Homo sapiens GRHL1 (Grainyhead-like protein 1 homolog)

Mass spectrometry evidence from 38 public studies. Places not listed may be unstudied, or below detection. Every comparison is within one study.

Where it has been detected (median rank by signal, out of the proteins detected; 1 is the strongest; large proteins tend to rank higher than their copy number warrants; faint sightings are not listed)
* BeWo b30 cells: #1300 of 4000 (1 study)
* ACH-3P cells: #1100 of 2600 (1 study)
* SK-BR-3 cells: #1800 of 4500 (2 studies, 1700 to 1900)
* skin: #2300 of 5200 (1 study)
* organotypic epidermis: #2900 of 6700 (1 study)
* epidermis of skin equivalent: #2200 of 3700 (1 study)
* mammary xenograft tumor (Homo sapiens with Mus musculus): #3600 of 8300 (1 study)
* trophoblast stem cells: #2700 of 4400 (1 study)
* MDA-MB-468 cells: #3800 of 8800 (2 studies, 3600 to 3900)
* MCF10A cells: #3300 of 6300 (1 study)
* embryoid bodies: #4300 of 8900 (1 study)
* esophagus: #3500 of 6000 (1 study)
* skin organoid epidermis: #3800 of 7100 (1 study)
* placenta barrier model: #3900 of 7000 (1 study)
* BT-20 cells: #4300 of 8100 (1 study)
* granulosa cells: #3700 of 5700 (1 study)
* HEK293 cells: #5100 of 8400 (2 studies, 2700 to 7400)
* head and neck squamous cell carcinoma tumor: #5500 of 9200 (1 study)
* MCF7 cells: #5400 of 8600 (3 studies, 4900 to 5600)
* LS180 cells: #6200 of 11000 (1 study)

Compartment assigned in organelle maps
* nucleus: NCI-H1568 cells, NCI-H1975 cells, NCI-H2009 cells, NCI-H727 cells

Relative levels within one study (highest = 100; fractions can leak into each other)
* urinary tract cancer cells 100, upper aerodigestive tract cancer cell lines 65, breast cancer cell lines 58, endometrium cancer cell lines 47, down to bone cancer cell lines 11
* SK-BR-3 cells 100, HCC1187 cells 77, HCC1954 cells 64, HCC70 cells 55, down to BT-549 cells 24
* embryoid bodies 100, foreskin fibroblasts 36, embryonic stem cells 33

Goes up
* embryoid body differentiation vs undifferentiated stem cells [embryoid bodies differentiated from human HS980 embryonic stem cells vs human HS980 embryonic stem cells]: 2.9-fold (n=3)
* MG132 vs DMSO in complete medium [human HEK293T cells]: 1.9-fold (n=4)
* MG132 vs DMSO in cysteine-free medium [human HEK293T cells]: 3-fold (n=4)
* acetaminophen plus interleukin-6 vs interleukin-6 alone [human HepG2 hepatoma cells]: quantified only in IL-6 + APAP (n=3)
* acetaminophen vs DMSO vehicle [human HepG2 hepatoma cells]: quantified only in APAP (n=3)
* day 17 of differentiation vs day 0 [human induced pluripotent stem cells differentiated into keratinocytes in culture]: quantified only in Day 17 (n=5)
* squamous cell carcinoma vs adenocarcinoma [early-stage non-small cell lung cancer tumours]: 1.3-fold (n=32)

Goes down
* gefitinib-resistant HCC827/GR vs parental HCC827 [human HCC827 lung adenocarcinoma cells]: quantified only in HCC827 parental (n=3)
* CB039 (24 h) vs DMSO [human HCT-116 colon cancer cells]: 2.8-fold (n=4)
* CB093 (24 h) vs DMSO [human HCT-116 colon cancer cells]: 4-fold (n=4)
* doxycycline-induced SPG7 E409Q vs uninduced (DMSO) [human HEK cells with inducible His-tagged SPG7]: 3.4-fold (n=5)
* passage 0 vs day 17 of differentiation [human induced pluripotent stem cells differentiated into keratinocytes in culture]: 2.2-fold (n=5)
* tamoxifen-resistant (TAMR) vs parental, both serum-starved and unstimulated [human MCF7 breast cancer cells]: 2-fold (n=3)
* tamoxifen-resistant (TAMR) cells with 4-hydroxytamoxifen vs parental cells in normal medium [human MCF7 breast cancer cells]: 1.7-fold (n=3)
* IFN-γ (24 h) vs no IFN-γ, both with negative control siRNA [human NCI-H1944 lung adenocarcinoma cells]: 1.4-fold (n=3)
* IFN-γ (48 h) vs no IFN-γ, both with negative control siRNA [human NCI-H1944 lung adenocarcinoma cells]: 1.4-fold (n=3)

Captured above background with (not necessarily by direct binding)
* FOXA1-BioID vs GFP-BioID [streptavidin pull-downs of BioID fusions from human LNCaP cells]: 11-fold (n=3)
* MAF long isoform-BioID2-HA pull-down vs myc-BioID2 alone [streptavidin pull-downs of biotinylated proteins from human MCF7 cells]: 7.1-fold (n=2)
* FOXA2-BioID vs GFP-BioID [streptavidin pull-downs of BioID fusions from human NCI-H660 cells]: quantified only in FOXA2 bait (n=3)

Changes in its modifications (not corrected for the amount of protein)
* K453 acetylation (Q9NZI5): MS-275 (3 µM, 24 h) vs untreated [human HAP1 cells]: 1.3-fold higher (n=3)
* S25 phosphorylation (Q9NZI5): MRTX1257 (72 h) vs DMSO [human NCI-H358 lung cancer cells]: 1.8-fold higher (n=4)
* S77 phosphorylation (Q9NZI5): 10% serum (10 min) vs untreated [human HaCaT cells]: 49-fold higher (n=4)
* S95 phosphorylation (Q9NZI5): glucagon vs vehicle [human hepatocellular carcinoma cells, phosphopeptide-enriched]: 4.7-fold higher (n=4)
* T208 phosphorylation (Q9NZI5): 30 min anti-IgM stimulation vs unstimulated, both with DMSO solvent [human BL-2 Burkitt lymphoma cells]: 1.3-fold higher (n=2)
* T208 phosphorylation (Q9NZI5): MRTX1257 (24 h) vs DMSO [human NCI-H358 lung cancer cells]: 1.8-fold higher (n=4)